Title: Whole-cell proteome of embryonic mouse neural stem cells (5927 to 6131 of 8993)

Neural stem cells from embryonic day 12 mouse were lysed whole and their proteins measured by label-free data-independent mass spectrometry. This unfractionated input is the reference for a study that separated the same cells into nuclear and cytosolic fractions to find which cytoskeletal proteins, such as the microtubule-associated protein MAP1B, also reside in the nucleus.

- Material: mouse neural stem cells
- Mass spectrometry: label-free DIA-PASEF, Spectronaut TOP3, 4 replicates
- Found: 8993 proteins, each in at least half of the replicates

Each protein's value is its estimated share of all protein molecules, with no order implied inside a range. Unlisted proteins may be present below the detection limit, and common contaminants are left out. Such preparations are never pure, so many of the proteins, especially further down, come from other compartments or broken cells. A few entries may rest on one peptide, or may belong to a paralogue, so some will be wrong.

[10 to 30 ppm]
{"Symbol": "Acd", "Name": "Adrenocortical dysplasia protein", "Usual location": "nucleus and chromosome"}
{"Symbol": "Aggf1", "Name": "Angiogenic factor with G patch and FHA domains 1", "Usual location": "cytoplasm and secreted"}
{"Symbol": "Alk", "Name": "ALK tyrosine kinase receptor", "Usual location": "cell membrane"}
{"Symbol": "Ap5m1", "Name": "AP-5 complex subunit mu-1", "Usual location": "cytoplasm and cytosol"}
{"Symbol": "Appl2", "Name": "DCC-interacting protein 13-beta", "Usual location": "early endosome membrane and nucleus"}
{"Symbol": "Arid3a", "Name": "AT-rich interactive domain-containing protein 3A", "Usual location": "nucleus and cytoplasm"}
{"Symbol": "Armc9", "Name": "LisH domain-containing protein ARMC9", "Usual location": "cytoplasm and cytoskeleton"}
{"Symbol": "Arrb1", "Name": "Beta-arrestin-1", "Usual location": "cytoplasm and nucleus"}
{"Symbol": "Arsb", "Name": "Arylsulfatase B", "Usual location": "lysosome and cell surface"}
{"Symbol": "Atg2a", "Name": "Autophagy-related protein 2 homolog A", "Usual location": "preautophagosomal structure membrane and lipid droplet"}
{"Symbol": "Atp1a4", "Name": "Sodium/potassium-transporting ATPase subunit alpha-4", "Usual location": "cell membrane"}
{"Symbol": "Atxn1l", "Name": "Ataxin-1-like", "Usual location": "nucleus and cell projection"}
{"Symbol": "Axin1", "Name": "Axin-1", "Usual location": "cytoplasm and nucleus"}
{"Symbol": "B4galt1", "Name": "Beta-1,4-galactosyltransferase 1", "Usual location": "Golgi and cell membrane"}
{"Symbol": "B9d2", "Name": "B9 domain-containing protein 2", "Usual location": "cytoplasm and cytoskeleton"}
{"Symbol": "Bbs2", "Name": "BBSome complex member BBS2", "Usual location": "cell projection and cilium membrane"}
{"Symbol": "Bcl7b", "Name": "B-cell CLL/lymphoma 7 protein family member B", "Usual location": ""}
{"Symbol": "Bicd1", "Name": "Protein bicaudal D homolog 1", "Usual location": "Golgi"}
{"Symbol": "Bnip3l", "Name": "BCL2/adenovirus E1B 19 kDa protein-interacting protein 3-like", "Usual location": "nucleus and endoplasmic reticulum"}
{"Symbol": "Brca1", "Name": "Breast cancer type 1 susceptibility protein homolog", "Usual location": "nucleus and chromosome"}
{"Symbol": "Btg1", "Name": "Protein BTG1", "Usual location": ""}
{"Symbol": "Castor2", "Name": "Cytosolic arginine sensor for mTORC1 subunit 2", "Usual location": "cytoplasm and cytosol"}
{"Symbol": "Cbx4", "Name": "E3 SUMO-protein ligase CBX4", "Usual location": "nucleus"}
{"Symbol": "Ccdc59", "Name": "Thyroid transcription factor 1-associated protein 26", "Usual location": "nucleus"}
{"Symbol": "Ccdc61", "Name": "Centrosomal protein CCDC61", "Usual location": "cytoplasm and cytoskeleton"}
{"Symbol": "Ccm2", "Name": "Cerebral cavernous malformations protein 2 homolog", "Usual location": "cytoplasm"}
{"Symbol": "Cdca2", "Name": "Cell division cycle-associated protein 2", "Usual location": "nucleus"}
{"Symbol": "Cdca5", "Name": "Sororin", "Usual location": "nucleus and chromosome"}
{"Symbol": "Cdca7", "Name": "Cell division cycle-associated protein 7", "Usual location": "nucleus and cytoplasm"}
{"Symbol": "Cdk8", "Name": "Cyclin-dependent kinase 8", "Usual location": "nucleus"}
{"Symbol": "Cep120", "Name": "Centrosomal protein of 120 kDa", "Usual location": "cytoplasm and cytoskeleton"}
{"Symbol": "Cep250", "Name": "Centrosome-associated protein CEP250", "Usual location": "cytoplasm and perinuclear region"}
{"Symbol": "Cers1", "Name": "Ceramide synthase 1", "Usual location": "endoplasmic reticulum"}
{"Symbol": "Cfap298", "Name": "Cilia- and flagella-associated protein 298", "Usual location": "cytoplasm and cytoskeleton"}
{"Symbol": "Chchd4", "Name": "Mitochondrial intermembrane space import and assembly protein 40", "Usual location": "mitochondrion"}
{"Symbol": "Cln8", "Name": "Protein CLN8", "Usual location": "endoplasmic reticulum"}
{"Symbol": "Cog8", "Name": "Conserved oligomeric Golgi complex subunit 8", "Usual location": "Golgi"}
{"Symbol": "Coq3", "Name": "Ubiquinone biosynthesis O-methyltransferase, mitochondrial", "Usual location": "mitochondrion"}
{"Symbol": "Coq8b", "Name": "Atypical kinase COQ8B, mitochondrial", "Usual location": "mitochondrion and cytoplasm"}
{"Symbol": "Cry1", "Name": "Cryptochrome-1", "Usual location": "cytoplasm and nucleus"}
{"Symbol": "Cstpp1", "Name": "Centriolar satellite-associated tubulin polyglutamylase complex regulator 1", "Usual location": "cytoplasm and cytoskeleton"}
{"Symbol": "Dcaf15", "Name": "DDB1- and CUL4-associated factor 15", "Usual location": ""}
{"Symbol": "Ddx59", "Name": "Probable ATP-dependent RNA helicase DDX59", "Usual location": "cytoplasm and nucleus"}
{"Symbol": "Dlg5", "Name": "Disks large homolog 5", "Usual location": "cell junction and cell membrane"}
{"Symbol": "Dnajb5", "Name": "DnaJ homolog subfamily B member 5", "Usual location": ""}
{"Symbol": "Dtwd1", "Name": "tRNA-uridine aminocarboxypropyltransferase 1", "Usual location": "nucleus"}
{"Symbol": "Dusp14", "Name": "Dual specificity protein phosphatase 14", "Usual location": ""}
{"Symbol": "Dusp28", "Name": "Dual specificity phosphatase 28", "Usual location": ""}
{"Symbol": "Eaf1", "Name": "ELL-associated factor 1", "Usual location": "nucleus and cajal body"}
{"Symbol": "Ecscr", "Name": "Endothelial cell-specific chemotaxis regulator", "Usual location": "cell membrane and cytoplasm"}
{"Symbol": "Eif2ak2", "Name": "Interferon-induced, double-stranded RNA-activated protein kinase", "Usual location": "cytoplasm and nucleus"}
{"Symbol": "Eif2ak3", "Name": "Eukaryotic translation initiation factor 2-alpha kinase 3", "Usual location": "endoplasmic reticulum"}
{"Symbol": "Eif5a2", "Name": "Eukaryotic translation initiation factor 5A-2", "Usual location": "cytoplasm and nucleus"}
{"Symbol": "Enc1", "Name": "Ectoderm-neural cortex protein 1", "Usual location": "nucleus and cytoplasm"}
{"Symbol": "Enpp4", "Name": "Bis(5'-adenosyl)-triphosphatase enpp4", "Usual location": "cell membrane"}
{"Symbol": "Epg5", "Name": "Ectopic P granules protein 5 homolog", "Usual location": "cytoplasm and perinuclear region"}
{"Symbol": "Epha7", "Name": "Ephrin type-A receptor 7", "Usual location": "cell membrane"}
{"Symbol": "Ercc5", "Name": "DNA excision repair protein ERCC-5", "Usual location": "nucleus and chromosome"}
{"Symbol": "Ercc6", "Name": "DNA excision repair protein ERCC-6", "Usual location": "nucleus and chromosome"}
{"Symbol": "Esyt2", "Name": "Extended synaptotagmin-2", "Usual location": "cell membrane and endoplasmic reticulum"}
{"Symbol": "Exo1", "Name": "Exonuclease 1", "Usual location": "nucleus"}
{"Symbol": "F2r", "Name": "Proteinase-activated receptor 1", "Usual location": "cell membrane"}
{"Symbol": "Fam107b", "Name": "Protein FAM107B", "Usual location": ""}
{"Symbol": "Fam177a1", "Name": "Protein FAM177A1", "Usual location": ""}
{"Symbol": "Fam234b", "Name": "Protein FAM234B", "Usual location": "membrane and Golgi"}
{"Symbol": "Fam76a", "Name": "Protein FAM76A", "Usual location": ""}
{"Symbol": "Fam83d", "Name": "Protein FAM83D", "Usual location": "cytoplasm and cytoskeleton"}
{"Symbol": "Fastkd5", "Name": "FAST kinase domain-containing protein 5, mitochondrial", "Usual location": "mitochondrion"}
{"Symbol": "Fat3", "Name": "Protocadherin Fat 3", "Usual location": "membrane"}
{"Symbol": "Fbxo42", "Name": "F-box only protein 42", "Usual location": ""}
{"Symbol": "Fem1b", "Name": "Protein fem-1 homolog B", "Usual location": "cytoplasm and nucleus"}
{"Symbol": "Frmd8", "Name": "FERM domain-containing protein 8", "Usual location": "cytoplasm and cytosol"}
{"Symbol": "Gabbr1", "Name": "Gamma-aminobutyric acid type B receptor subunit 1", "Usual location": "cell membrane and postsynaptic cell membrane"}
{"Symbol": "Gapdhs", "Name": "Glyceraldehyde-3-phosphate dehydrogenase, testis-specific", "Usual location": "cytoplasm"}
{"Symbol": "Gcc1", "Name": "GRIP and coiled-coil domain-containing protein 1", "Usual location": "cytoplasm and Golgi"}
{"Symbol": "Ggh", "Name": "Gamma-glutamyl hydrolase", "Usual location": "secreted and extracellular space"}
{"Symbol": "Gli2", "Name": "Zinc finger protein GLI2", "Usual location": "nucleus and cytoplasm"}
{"Symbol": "Gpatch2", "Name": "G patch domain-containing protein 2", "Usual location": "nucleus and nucleolus"}
{"Symbol": "Gsdme", "Name": "Gasdermin-E", "Usual location": "cell membrane and cytoplasm"}
{"Symbol": "Gtf2h3", "Name": "General transcription factor IIH subunit 3", "Usual location": "nucleus"}
{"Symbol": "Gtpbp10", "Name": "GTP-binding protein 10", "Usual location": "nucleus and nucleolus"}
{"Symbol": "Gtpbp2", "Name": "GTP-binding protein 2", "Usual location": ""}
{"Symbol": "Gulp1", "Name": "PTB domain-containing engulfment adapter protein 1", "Usual location": "cytoplasm"}
{"Symbol": "Hgsnat", "Name": "Heparan-alpha-glucosaminide N-acetyltransferase", "Usual location": "lysosome"}
{"Symbol": "Ift20", "Name": "Intraflagellar transport protein 20 homolog", "Usual location": "Golgi and cytoplasm"}
{"Symbol": "Ift80", "Name": "Intraflagellar transport protein 80 homolog", "Usual location": "cytoplasm and cytoskeleton"}
{"Symbol": "Ikbkg", "Name": "NF-kappa-B essential modulator", "Usual location": "cytoplasm and nucleus"}
{"Symbol": "Itpkc", "Name": "Inositol-trisphosphate 3-kinase C", "Usual location": "nucleus and cytoplasm"}
{"Symbol": "Jun", "Name": "Transcription factor Jun", "Usual location": "nucleus"}
{"Symbol": "Kat5", "Name": "Histone acetyltransferase KAT5", "Usual location": "nucleus and chromosome"}
{"Symbol": "Kcnab2", "Name": "Voltage-gated potassium channel subunit beta-2", "Usual location": "cytoplasm and membrane"}
{"Symbol": "Kdm6a", "Name": "Lysine-specific demethylase 6A", "Usual location": "nucleus"}
{"Symbol": "Kdm8", "Name": "Bifunctional peptidase and arginyl-hydroxylase JMJD5", "Usual location": "nucleus and chromosome"}
{"Symbol": "Kdsr", "Name": "3-ketodihydrosphingosine reductase", "Usual location": "endoplasmic reticulum"}
{"Symbol": "Kiaa1671", "Name": "Uncharacterized protein KIAA1671", "Usual location": ""}
{"Symbol": "Kif18b", "Name": "Kinesin-like protein KIF18B", "Usual location": "nucleus and cytoplasm"}
{"Symbol": "Klhl26", "Name": "Kelch-like protein 26", "Usual location": ""}
{"Symbol": "Kptn", "Name": "KICSTOR complex protein kaptin", "Usual location": "lysosome and cell projection"}
{"Symbol": "Letmd1", "Name": "LETM1 domain-containing protein 1", "Usual location": "mitochondrion and nucleus"}
{"Symbol": "Macir", "Name": "Macrophage immunometabolism regulator", "Usual location": "cytoplasm and cell projection"}
{"Symbol": "Mamld1", "Name": "Mastermind-like domain-containing protein 1", "Usual location": "nucleus"}
{"Symbol": "Man2a2", "Name": "Alpha-mannosidase 2x", "Usual location": "Golgi"}
{"Symbol": "Masp1", "Name": "Mannan-binding lectin serine protease 1", "Usual location": "secreted"}
{"Symbol": "Mast1", "Name": "Microtubule-associated serine/threonine-protein kinase 1", "Usual location": "cell membrane and cytoplasm"}
{"Symbol": "Med9", "Name": "Mediator of RNA polymerase II transcription subunit 9", "Usual location": "nucleus"}
{"Symbol": "Mex3d", "Name": "RNA-binding protein MEX3D", "Usual location": "cytoplasm and nucleus"}
{"Symbol": "Miga2", "Name": "Mitoguardin 2", "Usual location": "mitochondrion"}
{"Symbol": "Mmp14", "Name": "Matrix metalloproteinase-14", "Usual location": "cell membrane and melanosome"}
{"Symbol": "Mpp1", "Name": "55 kDa erythrocyte membrane protein", "Usual location": "cell membrane and cell projection"}
{"Symbol": "Mrgbp", "Name": "MRG/MORF4L-binding protein", "Usual location": "nucleus"}
{"Symbol": "Mrnip", "Name": "MRN complex-interacting protein", "Usual location": "nucleus and nucleoplasm"}
{"Symbol": "Mrpl50", "Name": "Large ribosomal subunit protein mL50", "Usual location": "mitochondrion"}
{"Symbol": "Mtmr14", "Name": "Phosphatidylinositol-3,5-bisphosphate 3-phosphatase MTMR14", "Usual location": "cytoplasm"}
{"Symbol": "Myl9", "Name": "Myosin regulatory light polypeptide 9", "Usual location": "cytoplasm and cytoskeleton"}
{"Symbol": "Myo9a", "Name": "Unconventional myosin-IXa", "Usual location": "membrane and cytoplasm"}
{"Symbol": "Nadk", "Name": "NAD kinase", "Usual location": ""}
{"Symbol": "Ndor1", "Name": "NADPH-dependent diflavin oxidoreductase 1", "Usual location": "cytoplasm and perinuclear region"}
{"Symbol": "Nek4", "Name": "Serine/threonine-protein kinase Nek4", "Usual location": "cytoplasm and cell projection"}
{"Symbol": "Npdc1", "Name": "Neural proliferation differentiation and control protein 1", "Usual location": "membrane"}
{"Symbol": "Nsg1", "Name": "Neuronal vesicle trafficking-associated protein 1", "Usual location": "membrane and Golgi"}
{"Symbol": "Nsun4", "Name": "5-cytosine rRNA methyltransferase NSUN4", "Usual location": "mitochondrion"}
{"Symbol": "Pde10a", "Name": "cAMP and cAMP-inhibited cGMP 3',5'-cyclic phosphodiesterase 10A", "Usual location": "cytoplasm and cytosol"}
{"Symbol": "Pde2a", "Name": "cGMP-dependent 3',5'-cyclic phosphodiesterase", "Usual location": "cytoplasm and mitochondrion"}
{"Symbol": "Peg3", "Name": "Paternally-expressed gene 3 protein", "Usual location": "nucleus and cytoplasm"}
{"Symbol": "Peli1", "Name": "E3 ubiquitin-protein ligase pellino homolog 1", "Usual location": "chromosome"}
{"Symbol": "Pex16", "Name": "Peroxisomal membrane protein PEX16", "Usual location": "peroxisome"}
{"Symbol": "Pex6", "Name": "Peroxisomal ATPase PEX6", "Usual location": "cytoplasm and cytosol"}
{"Symbol": "Phf12", "Name": "PHD finger protein 12", "Usual location": "nucleus"}
{"Symbol": "Phka2", "Name": "Phosphorylase b kinase regulatory subunit alpha, liver isoform", "Usual location": "cell membrane"}
{"Symbol": "Phospho2", "Name": "Pyridoxal phosphate phosphatase PHOSPHO2", "Usual location": ""}
{"Symbol": "Phyh", "Name": "Phytanoyl-CoA dioxygenase, peroxisomal", "Usual location": "peroxisome"}
{"Symbol": "Pigk", "Name": "GPI-anchor transamidase", "Usual location": "endoplasmic reticulum"}
{"Symbol": "Pip4p1", "Name": "Type 1 phosphatidylinositol 4,5-bisphosphate 4-phosphatase", "Usual location": "late endosome membrane and lysosome"}
{"Symbol": "Pir", "Name": "Pirin", "Usual location": "nucleus and cytoplasm"}
{"Symbol": "Pklr", "Name": "Pyruvate kinase PKLR", "Usual location": ""}
{"Symbol": "Pkp4", "Name": "Plakophilin-4", "Usual location": "cell junction and desmosome"}
{"Symbol": "Plch2", "Name": "1-phosphatidylinositol 4,5-bisphosphate phosphodiesterase eta-2", "Usual location": "cytoplasm and cell membrane"}
{"Symbol": "Plekho1", "Name": "Pleckstrin homology domain-containing family O member 1", "Usual location": "cell membrane and nucleus"}
{"Symbol": "Poc1a", "Name": "POC1 centriolar protein homolog A", "Usual location": "cytoplasm and cytoskeleton"}
{"Symbol": "Pop5", "Name": "Ribonuclease P/MRP protein subunit POP5", "Usual location": "nucleus and nucleolus"}
{"Symbol": "Postn", "Name": "Periostin", "Usual location": "Golgi and secreted"}
{"Symbol": "Prkd1", "Name": "Serine/threonine-protein kinase D1", "Usual location": "cytoplasm and cell membrane"}
{"Symbol": "Psenen", "Name": "Gamma-secretase subunit PEN-2", "Usual location": "endoplasmic reticulum and Golgi"}
{"Symbol": "Pter", "Name": "N-acetyltaurine hydrolase", "Usual location": "cytoplasm and cytosol"}
{"Symbol": "Ptgr2", "Name": "Prostaglandin reductase 2", "Usual location": "cytoplasm"}
{"Symbol": "Ptpn21", "Name": "Tyrosine-protein phosphatase non-receptor type 21", "Usual location": "cytoplasm and cytoskeleton"}
{"Symbol": "Q3TTL0", "Name": "Uncharacterized protein C3orf38 homolog", "Usual location": ""}
{"Symbol": "Q8VE95", "Name": "UPF0598 protein C8orf82 homolog", "Usual location": ""}
{"Symbol": "Rab3d", "Name": "Ras-related protein Rab-3D", "Usual location": "cell membrane"}
{"Symbol": "Rabgap1l", "Name": "Rab GTPase-activating protein 1-like", "Usual location": "early endosome and Golgi"}
{"Symbol": "Rbsn", "Name": "Rabenosyn-5", "Usual location": "cell membrane and early endosome membrane"}
{"Symbol": "Rgl2", "Name": "Ral guanine nucleotide dissociation stimulator-like 2", "Usual location": ""}
{"Symbol": "Rmc1", "Name": "Regulator of MON1-CCZ1 complex", "Usual location": "lysosome and late endosome membrane"}
{"Symbol": "Rnpc3", "Name": "RNA-binding region-containing protein 3", "Usual location": "nucleus"}
{"Symbol": "Rpap2", "Name": "Putative RNA polymerase II subunit B1 CTD phosphatase Rpap2", "Usual location": "cytoplasm and nucleus"}
{"Symbol": "Rras2", "Name": "Ras-related protein R-Ras2", "Usual location": "cell membrane and Golgi"}
{"Symbol": "Sap30l", "Name": "Histone deacetylase complex subunit SAP30L", "Usual location": "nucleus and nucleolus"}
{"Symbol": "Sh3bp5l", "Name": "SH3 domain-binding protein 5-like", "Usual location": ""}
{"Symbol": "Shc1", "Name": "SHC-transforming protein 1", "Usual location": "cytoplasm and cell junction"}
{"Symbol": "Slain1", "Name": "SLAIN motif-containing protein 1", "Usual location": "cytoplasm and cytoskeleton"}
{"Symbol": "Slc12a9", "Name": "Solute carrier family 12 member 9", "Usual location": "cell membrane and lysosome"}
{"Symbol": "Slc25a15", "Name": "Mitochondrial ornithine transporter 1", "Usual location": "mitochondrion"}
{"Symbol": "Slc25a46", "Name": "Mitochondrial outer membrane protein SLC25A46", "Usual location": "mitochondrion"}
{"Symbol": "Slc35a1", "Name": "CMP-sialic acid transporter", "Usual location": "Golgi"}
{"Symbol": "Slc35f1", "Name": "Solute carrier family 35 member F1", "Usual location": "cytoplasmic vesicle and secretory vesicle"}
{"Symbol": "Slx4", "Name": "Structure-specific endonuclease subunit SLX4", "Usual location": "nucleus"}
{"Symbol": "Smarca1", "Name": "SWI/SNF-related matrix-associated actin-dependent regulator of chromatin subfamily A member 1", "Usual location": "nucleus"}
{"Symbol": "Sox11", "Name": "Transcription factor SOX-11", "Usual location": "nucleus"}
{"Symbol": "Sox4", "Name": "Transcription factor SOX-4", "Usual location": "nucleus"}
{"Symbol": "Spryd7", "Name": "SPRY domain-containing protein 7", "Usual location": ""}
{"Symbol": "Srd5a3", "Name": "Polyprenal reductase", "Usual location": "endoplasmic reticulum"}
{"Symbol": "Sstr2", "Name": "Somatostatin receptor type 2", "Usual location": "cell membrane and cytoplasm"}
{"Symbol": "Stard10", "Name": "START domain-containing protein 10", "Usual location": "cell projection and cilium"}
{"Symbol": "Syne3", "Name": "Nesprin-3", "Usual location": "nucleus and rough endoplasmic reticulum"}
{"Symbol": "Tagln", "Name": "Transgelin", "Usual location": "cytoplasm"}
{"Symbol": "Tenm3", "Name": "Teneurin-3", "Usual location": "cell membrane and cell projection"}
{"Symbol": "Tet3", "Name": "Methylcytosine dioxygenase TET3", "Usual location": "nucleus and chromosome"}
{"Symbol": "Tmem115", "Name": "Transmembrane protein 115", "Usual location": "Golgi"}
{"Symbol": "Tmem168", "Name": "Transmembrane protein 168", "Usual location": "nucleus"}
{"Symbol": "Tmem245", "Name": "Transmembrane protein 245", "Usual location": "membrane"}
{"Symbol": "Tnc", "Name": "Tenascin", "Usual location": "secreted and extracellular space"}
{"Symbol": "Topors", "Name": "E3 ubiquitin-protein ligase Topors", "Usual location": "nucleus and pml body"}
{"Symbol": "Tox3", "Name": "TOX high mobility group box family member 3", "Usual location": "nucleus"}
{"Symbol": "Trim59", "Name": "Tripartite motif-containing protein 59", "Usual location": "endoplasmic reticulum"}
{"Symbol": "Trpc4ap", "Name": "Short transient receptor potential channel 4-associated protein", "Usual location": "cytoplasm and perinuclear region"}
{"Symbol": "Tspan31", "Name": "Tetraspanin-31", "Usual location": "membrane"}
{"Symbol": "Tspan7", "Name": "Tetraspanin-7", "Usual location": "membrane"}
{"Symbol": "Tubgcp6", "Name": "Gamma-tubulin complex component 6", "Usual location": "cytoplasm and cytoskeleton"}
{"Symbol": "Ubox5", "Name": "RING finger protein 37", "Usual location": "nucleus"}
{"Symbol": "Usp22", "Name": "Ubiquitin carboxyl-terminal hydrolase 22", "Usual location": "nucleus and cytoplasm"}
{"Symbol": "Usp30", "Name": "Ubiquitin carboxyl-terminal hydrolase 30", "Usual location": "mitochondrion"}
{"Symbol": "Usp42", "Name": "Ubiquitin carboxyl-terminal hydrolase 42", "Usual location": ""}
{"Symbol": "Utp14b", "Name": "U3 small nucleolar RNA-associated protein 14 homolog B", "Usual location": "nucleus and nucleolus"}
{"Symbol": "Vars2", "Name": "Valine--tRNA ligase, mitochondrial", "Usual location": "mitochondrion"}
{"Symbol": "Vma12", "Name": "Vacuolar ATPase assembly protein VMA12", "Usual location": "cytoplasmic vesicle and copi-coated vesicle membrane"}
{"Symbol": "Wdfy2", "Name": "WD repeat and FYVE domain-containing protein 2", "Usual location": "endosome and early endosome"}
{"Symbol": "Wdr20", "Name": "WD repeat-containing protein 20", "Usual location": "cytoplasm and nucleus"}
{"Symbol": "Wdr45", "Name": "WD repeat domain phosphoinositide-interacting protein 4", "Usual location": "preautophagosomal structure and cytoplasm"}
{"Symbol": "Zbtb5", "Name": "Zinc finger and BTB domain-containing protein 5", "Usual location": "nucleus"}
{"Symbol": "Zdhhc17", "Name": "Palmitoyltransferase ZDHHC17", "Usual location": "Golgi and cytoplasmic vesicle membrane"}
{"Symbol": "Zfp39", "Name": "Zinc finger protein 39", "Usual location": "nucleus"}
{"Symbol": "Zkscan3", "Name": "Zinc finger protein with KRAB and SCAN domains 3", "Usual location": "nucleus and cytoplasm"}
{"Symbol": "Znf330", "Name": "Zinc finger protein 330", "Usual location": "nucleus and nucleolus"}
{"Symbol": "Znf507", "Name": "Zinc finger protein 507", "Usual location": "nucleus"}
{"Symbol": "Znfx1", "Name": "NFX1-type zinc finger-containing protein 1", "Usual location": "mitochondrion and cytoplasm"}